V5H0V0 Putative phosphoglucomutase, Ixodes ricinus

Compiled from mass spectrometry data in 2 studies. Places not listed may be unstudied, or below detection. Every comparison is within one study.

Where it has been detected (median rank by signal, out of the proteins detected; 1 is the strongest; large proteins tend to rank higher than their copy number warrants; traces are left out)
midgut [#420 of 940 (2 studies, 400 to 440)]

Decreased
fully fed vs unfed, in midgut of Ixodes ricinus nymphs: quantified only in unfed (n=3)
3 days of feeding vs unfed, in midgut of adult female Ixodes ricinus ticks: 3.6× (n=3)
5 days of feeding vs unfed, in midgut of adult female Ixodes ricinus ticks: quantified only in Unfed (n=3)
11 days after detachment vs unfed, in midgut of adult female Ixodes ricinus ticks: quantified only in Unfed (n=3)